Title: Danio rerio rpz5 (Rapunzel 5)

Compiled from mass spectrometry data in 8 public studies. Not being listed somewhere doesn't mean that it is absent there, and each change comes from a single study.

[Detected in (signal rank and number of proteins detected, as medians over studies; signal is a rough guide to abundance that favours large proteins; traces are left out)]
• ventricle; #920 of 5000 (1 study)
• atrium; #1000 of 5300 (1 study)
• gastrointestinal tract; #600 of 1700 (1 study)
• liver; #1500 of 5200 (1 study)
• heart; #800 of 1200 (1 study)
• sperm; #2200 of 4700 (1 study)
• eye; #1700 of 2700 (1 study)
• larval trunk; #3200 of 5700 (1 study)
• PAC2 cells; #4000 of 6400 (1 study)

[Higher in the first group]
• zebrafish PAC2 embryonic cell line cultured cells; day 14 (stationary phase) vs day 8 (exponential phase): 2.6× (n=4)
• zebrafish PAC2 embryonic cell line cultured cells; day 28 (late stationary phase) vs day 4 (early exponential phase): 3.6× (n=3)
• zebrafish PAC2 embryonic cell line cultured cells; day 18 (early stationary phase) vs day 7 (mid-exponential phase): 3.8× (n=3)